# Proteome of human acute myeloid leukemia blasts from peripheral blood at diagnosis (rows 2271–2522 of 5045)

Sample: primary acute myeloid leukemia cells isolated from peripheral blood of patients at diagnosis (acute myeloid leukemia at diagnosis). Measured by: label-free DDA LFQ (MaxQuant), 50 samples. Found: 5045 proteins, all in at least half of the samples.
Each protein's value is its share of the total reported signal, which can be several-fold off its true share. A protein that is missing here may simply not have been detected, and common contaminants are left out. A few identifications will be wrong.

| gene | protein | share (ppm) | found in |
| --- | --- | --- | --- |
| NDUFB6 | NADH dehydrogenase [ubiquinone] 1 beta subcomplex subunit 6 | 30 | 50/50 |
| MRPL11 | Large ribosomal subunit protein uL11m | 30 | 50/50 |
| ZC3H11A | Zinc finger CCCH domain-containing protein 11A | 30 | 50/50 |
| SREK1 | Splicing regulatory glutamine/lysine-rich protein 1 | 30 | 50/50 |
| ABHD12 | Lysophosphatidylserine lipase ABHD12 | 30 | 50/50 |
| LEO1 | RNA polymerase-associated protein LEO1 | 30 | 50/50 |
| NRAS | GTPase NRas | 30 | 50/50 |
| CUX1 | Homeobox protein cut-like 1 | 30 | 50/50 |
| APAF1 | Apoptotic protease-activating factor 1 | 29 | 48/50 |
| NLRX1 | NLR family member X1 | 29 | 50/50 |
| DSTN | Destrin | 29 | 49/50 |
| SLC25A10 | Mitochondrial dicarboxylate carrier | 29 | 50/50 |
| CCDC93 | Coiled-coil domain-containing protein 93 | 29 | 50/50 |
| DFFA | DNA fragmentation factor subunit alpha | 29 | 49/50 |
| SPARC | SPARC | 29 | 49/50 |
| ENSA | Alpha-endosulfine | 29 | 47/50 |
| CBL | E3 ubiquitin-protein ligase CBL | 29 | 49/50 |
| EPS15L1 | Epidermal growth factor receptor substrate 15-like 1 | 29 | 50/50 |
| MEMO1 | Protein MEMO1 | 29 | 47/50 |
| RDH14 | Retinol dehydrogenase 14 | 29 | 50/50 |
| MGST2 | Microsomal glutathione S-transferase 2 | 29 | 48/50 |
| RASAL3 | RAS protein activator like-3 | 29 | 50/50 |
| GOLGA2 | Golgin subfamily A member 2 | 29 | 49/50 |
| DOK2 | Docking protein 2 | 29 | 49/50 |
| NDUFB7 | NADH dehydrogenase [ubiquinone] 1 beta subcomplex subunit 7 | 29 | 50/50 |
| PAPOLA | Poly(A) polymerase alpha | 29 | 47/50 |
| BMS1 | Ribosome biogenesis protein BMS1 homolog | 29 | 50/50 |
| RTF1 | RNA polymerase-associated protein RTF1 homolog | 29 | 50/50 |
| BPNT1 | 3'(2'),5'-bisphosphate nucleotidase 1 | 29 | 47/50 |
| BOLA2 | BolA-like protein 2 | 29 | 50/50 |
| WDR77 | Methylosome protein WDR77 | 29 | 50/50 |
| POGLUT1 | Protein O-glucosyltransferase 1 | 29 | 50/50 |
| F11R | Junctional adhesion molecule A | 29 | 50/50 |
| MBD1 | Methyl-CpG-binding domain protein 1 | 29 | 50/50 |
| POGZ | Pogo transposable element with ZNF domain | 29 | 50/50 |
| DDX47 | Probable ATP-dependent RNA helicase DDX47 | 29 | 50/50 |
| SRGN | Serglycin | 29 | 43/50 |
| NDUFA11 | NADH dehydrogenase [ubiquinone] 1 alpha subcomplex subunit 11 | 29 | 50/50 |
| FHL1 | Four and a half LIM domains protein 1 | 29 | 48/50 |
| TRNT1 | CCA tRNA nucleotidyltransferase 1, mitochondrial | 29 | 49/50 |
| LARS2 | Leucine--tRNA ligase, mitochondrial | 29 | 50/50 |
| PLD4 | 5'-3' exonuclease PLD4 | 29 | 42/50 |
| PIN1 | Peptidyl-prolyl cis-trans isomerase NIMA-interacting 1 | 29 | 49/50 |
| QRICH1 | Transcriptional regulator QRICH1 | 29 | 50/50 |
| GRIPAP1 | GRIP1-associated protein 1 | 29 | 48/50 |
| RPE | Ribulose-phosphate 3-epimerase | 28 | 47/50 |
| CREBBP | CREB-binding protein | 28 | 49/50 |
| EEFSEC | Selenocysteine-specific elongation factor | 28 | 47/50 |
| HOOK3 | Protein Hook homolog 3 | 28 | 50/50 |
| PGRMC1 | Membrane-associated progesterone receptor component 1 | 28 | 50/50 |
| DRAP1 | Dr1-associated corepressor | 28 | 50/50 |
| SMNDC1 | Survival of motor neuron-related-splicing factor 30 | 28 | 50/50 |
| BABAM2 | BRISC and BRCA1-A complex member 2 | 28 | 50/50 |
| PSMD10 | 26S proteasome non-ATPase regulatory subunit 10 | 28 | 47/50 |
| NUP54 | Nucleoporin p54 | 28 | 50/50 |
| MAPKAPK3 | MAP kinase-activated protein kinase 3 | 28 | 46/50 |
| TMLHE | Trimethyllysine dioxygenase, mitochondrial | 28 | 48/50 |
| RTCA | RNA 3'-terminal phosphate cyclase | 28 | 49/50 |
| PDP1 | [Pyruvate dehydrogenase [acetyl-transferring]]-phosphatase 1, mitochondrial | 28 | 50/50 |
| MRPL4 | Large ribosomal subunit protein uL4m | 28 | 50/50 |
| GBA1 | Lysosomal acid glucosylceramidase | 28 | 49/50 |
| SCAMP1 | Secretory carrier-associated membrane protein 1 | 28 | 50/50 |
| GAK | Cyclin-G-associated kinase | 28 | 50/50 |
| EPX | Eosinophil peroxidase | 28 | 45/50 |
| DUSP3 | Dual specificity protein phosphatase 3 | 28 | 48/50 |
| TYROBP | TYRO protein tyrosine kinase-binding protein | 28 | 46/50 |
| KLC1 | Kinesin light chain 1 | 28 | 47/50 |
| VKORC1 | Vitamin K epoxide reductase complex subunit 1 | 28 | 47/50 |
| SDCBP | Syntenin-1 | 28 | 50/50 |
| CWF19L1 | CWF19-like protein 1 | 28 | 50/50 |
| SCO1 | Protein SCO1 homolog, mitochondrial | 28 | 44/50 |
| NMI | N-myc-interactor | 28 | 49/50 |
| NOL9 | Polynucleotide 5'-hydroxyl-kinase NOL9 | 28 | 49/50 |
| RPIA | Ribose-5-phosphate isomerase | 28 | 49/50 |
| TRIM21 | E3 ubiquitin-protein ligase TRIM21 | 28 | 46/50 |
| MMRN1 | Multimerin-1 | 28 | 48/50 |
| SEC62 | Translocation protein SEC62 | 28 | 50/50 |
| SNX12 | Sorting nexin-12 | 28 | 50/50 |
| YBX3 | Y-box-binding protein 3 | 28 | 47/50 |
| EBP | 3-beta-hydroxysteroid-Delta(8),Delta(7)-isomerase | 28 | 50/50 |
| EEF1E1 | Eukaryotic translation elongation factor 1 epsilon-1 | 28 | 48/50 |
| ITGA5 | Integrin alpha-5 | 28 | 50/50 |
| AKAP8L | A-kinase anchor protein 8-like | 27 | 50/50 |
| NAA10 | N-alpha-acetyltransferase 10 | 27 | 49/50 |
| PRKRA | Interferon-inducible double-stranded RNA-dependent protein kinase activator A | 27 | 50/50 |
| AAAS | Aladin | 27 | 50/50 |
| ARL8A | ADP-ribosylation factor-like protein 8A | 27 | 50/50 |
| REEP5 | Receptor expression-enhancing protein 5 | 27 | 49/50 |
| SPATA13 | Spermatogenesis-associated protein 13 | 27 | 50/50 |
| GAPVD1 | GTPase-activating protein and VPS9 domain-containing protein 1 | 27 | 50/50 |
| PARP14 | Protein mono-ADP-ribosyltransferase PARP14 | 27 | 50/50 |
| POGLUT3 | Protein O-glucosyltransferase 3 | 27 | 49/50 |
| TMSB4X | Thymosin beta-4 | 27 | 39/50 |
| OSBP | Oxysterol-binding protein 1 | 27 | 48/50 |
| LRPAP1 | Alpha-2-macroglobulin receptor-associated protein | 27 | 48/50 |
| RAB27B | Ras-related protein Rab-27B | 27 | 47/50 |
| ZC3H18 | Zinc finger CCCH domain-containing protein 18 | 27 | 50/50 |
| NSDHL | Sterol-4-alpha-carboxylate 3-dehydrogenase, decarboxylating | 27 | 50/50 |
| PDCD5 | Programmed cell death protein 5 | 27 | 49/50 |
| PLAA | Phospholipase A-2-activating protein | 27 | 49/50 |
| MRPS35 | Small ribosomal subunit protein mS35 | 27 | 50/50 |
| TBL2 | Transducin beta-like protein 2 | 27 | 50/50 |
| UBE2O | (E3-independent) E2 ubiquitin-conjugating enzyme | 27 | 50/50 |
| MMS19 | MMS19 nucleotide excision repair protein homolog | 27 | 48/50 |
| ZNF185 | Zinc finger protein 185 | 27 | 42/50 |
| UTP18 | U3 small nucleolar RNA-associated protein 18 homolog | 27 | 50/50 |
| TPRKB | EKC/KEOPS complex subunit TPRKB | 27 | 49/50 |
| AGFG1 | Arf-GAP domain and FG repeat-containing protein 1 | 27 | 50/50 |
| RRP1 | Ribosomal RNA processing protein 1 homolog A | 27 | 50/50 |
| RPS6KA1 | Ribosomal protein S6 kinase alpha-1 | 27 | 48/50 |
| CUL5 | Cullin-5 | 27 | 49/50 |
| ARGLU1 | Arginine and glutamate-rich protein 1 | 27 | 50/50 |
| COPS7B | COP9 signalosome complex subunit 7b | 27 | 49/50 |
| FBLL1 | RNA 2'-O-methyltransferase FBLL1 | 26 | 49/50 |
| DTX3L | E3 ubiquitin-protein ligase DTX3L | 26 | 50/50 |
| C2CD2L | Phospholipid transfer protein C2CD2L | 26 | 36/50 |
| NCEH1 | Neutral cholesterol ester hydrolase 1 | 26 | 50/50 |
| PPME1 | Protein phosphatase methylesterase 1 | 26 | 49/50 |
| PRPF38B | Pre-mRNA-splicing factor 38B | 26 | 50/50 |
| LSM14A | Protein LSM14 homolog A | 26 | 49/50 |
| EIF2AK4 | eIF-2-alpha kinase GCN2 | 26 | 40/50 |
| ARMC1 | Armadillo repeat-containing protein 1 | 26 | 50/50 |
| CHMP2A | Charged multivesicular body protein 2a | 26 | 50/50 |
| ENOPH1 | Enolase-phosphatase E1 | 26 | 47/50 |
| DNTTIP2 | Deoxynucleotidyltransferase terminal-interacting protein 2 | 26 | 50/50 |
| SPRYD4 | SPRY domain-containing protein 4 | 26 | 47/50 |
| PPP2R5C | Serine/threonine-protein phosphatase 2A 56 kDa regulatory subunit gamma isoform | 26 | 50/50 |
| GBP2 | Guanylate-binding protein 2 | 26 | 46/50 |
| MMUT | Methylmalonyl-CoA mutase, mitochondrial | 26 | 50/50 |
| NELFCD | Negative elongation factor C/D | 26 | 50/50 |
| MFF | Mitochondrial fission factor | 26 | 49/50 |
| EIF2B1 | Translation initiation factor eIF2B subunit alpha | 26 | 50/50 |
| TMED4 | Transmembrane emp24 domain-containing protein 4 | 26 | 50/50 |
| FN3KRP | Ketosamine-3-kinase | 26 | 47/50 |
| NTPCR | Cancer-related nucleoside-triphosphatase | 26 | 49/50 |
| ARL6IP1 | ADP-ribosylation factor-like protein 6-interacting protein 1 | 26 | 49/50 |
| ARSA | Arylsulfatase A | 26 | 50/50 |
| AHCTF1 | Protein ELYS | 26 | 50/50 |
| PAXX | Protein PAXX | 26 | 50/50 |
| TSG101 | Tumor susceptibility gene 101 protein | 26 | 49/50 |
| ACAP2 | Arf-GAP with coiled-coil, ANK repeat and PH domain-containing protein 2 | 26 | 48/50 |
| SEC61B | Protein transport protein Sec61 subunit beta | 26 | 50/50 |
| PCCB | Propionyl-CoA carboxylase beta chain, mitochondrial | 26 | 46/50 |
| PHF6 | PHD finger protein 6 | 26 | 48/50 |
| DDX41 | Probable ATP-dependent RNA helicase DDX41 | 26 | 50/50 |
| CD2BP2 | CD2 antigen cytoplasmic tail-binding protein 2 | 26 | 49/50 |
| VPS4A | Vacuolar protein sorting-associated protein 4A | 26 | 45/50 |
| ABHD11 | sn-1-specific diacylglycerol lipase ABHD11 | 26 | 49/50 |
| MPEG1 | Macrophage-expressed gene 1 protein | 26 | 38/50 |
| MRPL38 | Large ribosomal subunit protein mL38 | 26 | 50/50 |
| SDR39U1 | Epimerase family protein SDR39U1 | 26 | 49/50 |
| HLA-DPA1 | HLA class II histocompatibility antigen, DP alpha 1 chain | 25 | 45/50 |
| GOLGB1 | Golgin subfamily B member 1 | 25 | 48/50 |
| SUGP2 | SURP and G-patch domain-containing protein 2 | 25 | 49/50 |
| PRPF38A | Pre-mRNA-splicing factor 38A | 25 | 50/50 |
| PIK3CD | Phosphatidylinositol 4,5-bisphosphate 3-kinase catalytic subunit delta isoform | 25 | 48/50 |
| HEBP2 | Heme-binding protein 2 | 25 | 43/50 |
| GFUS | GDP-L-fucose synthase | 25 | 50/50 |
| INF2 | Inverted formin-2 | 25 | 48/50 |
| HTATIP2 | Protein HTATIP2 | 25 | 47/50 |
| MPV17 | Mitochondrial inner membrane protein Mpv17 | 25 | 50/50 |
| VPS26B | Vacuolar protein sorting-associated protein 26B | 25 | 49/50 |
| ZNF574 | Zinc finger protein 574 | 25 | 44/50 |
| IGHA1 | Immunoglobulin heavy constant alpha 1 | 25 | 46/50 |
| RAB3GAP1 | Rab3 GTPase-activating protein catalytic subunit | 25 | 47/50 |
| GTF2B | Transcription initiation factor IIB | 25 | 49/50 |
| CUL2 | Cullin-2 | 25 | 49/50 |
| MT-ATP8 | ATP synthase F(0) complex subunit 8 | 25 | 50/50 |
| PPIG | Peptidyl-prolyl cis-trans isomerase G | 25 | 50/50 |
| MAK16 | Protein MAK16 homolog | 25 | 50/50 |
| ARMC10 | Armadillo repeat-containing protein 10 | 25 | 50/50 |
| EMC2 | ER membrane protein complex subunit 2 | 25 | 50/50 |
| BCCIP | BRCA2 and CDKN1A-interacting protein | 25 | 49/50 |
| GRSF1 | G-rich sequence factor 1 | 25 | 49/50 |
| TIPRL | TIP41-like protein | 25 | 47/50 |
| SNAPIN | SNARE-associated protein Snapin | 25 | 50/50 |
| TRMT112 | Multifunctional methyltransferase subunit TRM112-like protein | 25 | 50/50 |
| HTRA2 | Serine protease HTRA2, mitochondrial | 25 | 50/50 |
| LAMTOR5 | Ragulator complex protein LAMTOR5 | 25 | 50/50 |
| STX11 | Syntaxin-11 | 25 | 48/50 |
| CCDC12 | Coiled-coil domain-containing protein 12 | 25 | 50/50 |
| GMDS | GDP-mannose 4,6 dehydratase | 25 | 49/50 |
| ARHGEF7 | Rho guanine nucleotide exchange factor 7 | 25 | 48/50 |
| RRAGA | Ras-related GTP-binding protein A | 25 | 50/50 |
| NELFA | Negative elongation factor A | 24 | 50/50 |
| RCN2 | Reticulocalbin-2 | 24 | 50/50 |
| ERG | Transcriptional regulator ERG | 24 | 45/50 |
| PXN | Paxillin | 24 | 47/50 |
| RRP8 | Ribosomal RNA-processing protein 8 | 24 | 50/50 |
| CDK5 | Cyclin-dependent kinase 5 | 24 | 48/50 |
| TBRG4 | FAST kinase domain-containing protein 4 | 24 | 50/50 |
| PPID | Peptidyl-prolyl cis-trans isomerase D | 24 | 50/50 |
| TACO1 | Translational activator of cytochrome c oxidase 1 | 24 | 50/50 |
| WDR75 | WD repeat-containing protein 75 | 24 | 49/50 |
| HGS | Hepatocyte growth factor-regulated tyrosine kinase substrate | 24 | 50/50 |
| NDUFAF2 | NADH dehydrogenase [ubiquinone] 1 alpha subcomplex assembly factor 2 | 24 | 50/50 |
| HEATR5B | HEAT repeat-containing protein 5B | 24 | 48/50 |
| EXOSC4 | Exosome complex component RRP41 | 24 | 50/50 |
| DAP3 | Small ribosomal subunit protein mS29 | 24 | 50/50 |
| FAM136A | Protein FAM136A | 24 | 50/50 |
| ASMTL | Probable bifunctional dTTP/UTP pyrophosphatase/methyltransferase protein | 24 | 47/50 |
| CARS2 | Probable cysteine--tRNA ligase, mitochondrial | 24 | 49/50 |
| YTHDC1 | YTH domain-containing protein 1 | 24 | 50/50 |
| PNKP | Bifunctional polynucleotide phosphatase/kinase | 24 | 50/50 |
| PPP4C | Serine/threonine-protein phosphatase 4 catalytic subunit | 24 | 48/50 |
| HK2 | Hexokinase-2 | 24 | 47/50 |
| PHKA2 | Phosphorylase b kinase regulatory subunit alpha, liver isoform | 24 | 50/50 |
| NFS1 | Cysteine desulfurase | 24 | 50/50 |
| DHX30 | ATP-dependent RNA helicase DHX30 | 24 | 50/50 |
| GTF3C4 | General transcription factor 3C polypeptide 4 | 24 | 50/50 |
| AMPD2 | AMP deaminase 2 | 24 | 49/50 |
| SMC2 | Structural maintenance of chromosomes protein 2 | 24 | 49/50 |
| CERS2 | Ceramide synthase 2 | 24 | 50/50 |
| NDUFB11 | NADH dehydrogenase [ubiquinone] 1 beta subcomplex subunit 11, mitochondrial | 24 | 49/50 |
| RUSF1 | RUS family member 1 | 24 | 49/50 |
| UBE2L6 | Ubiquitin/ISG15-conjugating enzyme E2 L6 | 24 | 43/50 |
| GIGYF2 | GRB10-interacting GYF protein 2 | 24 | 48/50 |
| GID8 | Glucose-induced degradation protein 8 homolog | 24 | 50/50 |
| EML2 | Echinoderm microtubule-associated protein-like 2 | 24 | 48/50 |
| COL1A1 | Collagen alpha-1(I) chain | 23 | 50/50 |
| HLA-DPB1 | HLA class II histocompatibility antigen, DP beta 1 chain | 23 | 43/50 |
| EXOSC8 | Exosome complex component RRP43 | 23 | 50/50 |
| ABCB10 | ATP-binding cassette sub-family B member 10, mitochondrial | 23 | 50/50 |
| SNAP29 | Synaptosomal-associated protein 29 | 23 | 48/50 |
| TXN2 | Thioredoxin, mitochondrial | 23 | 48/50 |
| SMPD4 | Sphingomyelin phosphodiesterase 4 | 23 | 50/50 |
| PPP2R5A | Serine/threonine-protein phosphatase 2A 56 kDa regulatory subunit alpha isoform | 23 | 47/50 |
| JPT1 | Jupiter microtubule associated homolog 1 | 23 | 50/50 |
| GPKOW | G-patch domain and KOW motifs-containing protein | 23 | 46/50 |
| STAT2 | Signal transducer and activator of transcription 2 | 23 | 48/50 |
| PEX5 | Peroxisomal targeting signal 1 receptor | 23 | 40/50 |
| PEX11B | Peroxisomal membrane protein 11B | 23 | 50/50 |
| CD2AP | CD2-associated protein | 23 | 49/50 |
| PCID2 | PCI domain-containing protein 2 | 23 | 50/50 |
| C3 | Complement C3 | 23 | 48/50 |
| PPP4R2 | Serine/threonine-protein phosphatase 4 regulatory subunit 2 | 23 | 49/50 |
| COA3 | Cytochrome c oxidase assembly factor 3 homolog, mitochondrial | 23 | 49/50 |
| MRPL47 | Large ribosomal subunit protein uL29m | 23 | 50/50 |
| BRD3 | Bromodomain-containing protein 3 | 23 | 49/50 |
| MLYCD | Malonyl-CoA decarboxylase, mitochondrial | 23 | 50/50 |
| NUBP2 | Cytosolic Fe-S cluster assembly factor NUBP2 | 23 | 48/50 |
| S100P | Protein S100-P | 23 | 43/50 |
| MRPL3 | Large ribosomal subunit protein uL3m | 23 | 50/50 |
| NT5C | 5'(3')-deoxyribonucleotidase, cytosolic type | 23 | 47/50 |
| INTS14 | Integrator complex subunit 14 | 23 | 50/50 |
| DHX38 | Pre-mRNA-splicing factor ATP-dependent RNA helicase PRP16 | 23 | 50/50 |
| ARHGAP30 | Rho GTPase-activating protein 30 | 23 | 47/50 |
| NEDD4 | E3 ubiquitin-protein ligase NEDD4 | 23 | 43/50 |
| UBASH3B | Ubiquitin-associated and SH3 domain-containing protein B | 23 | 49/50 |
| RAB8B | Ras-related protein Rab-8B | 23 | 50/50 |
| CARHSP1 | Calcium-regulated heat-stable protein 1 | 23 | 50/50 |
| PPP5C | Serine/threonine-protein phosphatase 5 | 23 | 46/50 |